Title: ptsH (Phosphocarrier protein HPr) in Enterococcus faecalis [P07515]

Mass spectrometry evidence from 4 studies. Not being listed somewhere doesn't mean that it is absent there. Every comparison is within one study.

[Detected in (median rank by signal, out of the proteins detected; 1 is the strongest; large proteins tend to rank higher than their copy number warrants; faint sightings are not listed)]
biofilm (Proteus mirabilis with Enterococcus faecalis): no. 16 of 5000 (1 study)
cultured cells: no. 100 of 1700 (2 studies, 12 to 190)

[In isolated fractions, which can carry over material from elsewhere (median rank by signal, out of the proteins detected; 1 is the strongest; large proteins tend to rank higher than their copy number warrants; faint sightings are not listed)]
cultured cells, soluble fraction: no. 27 of 1500 (1 study)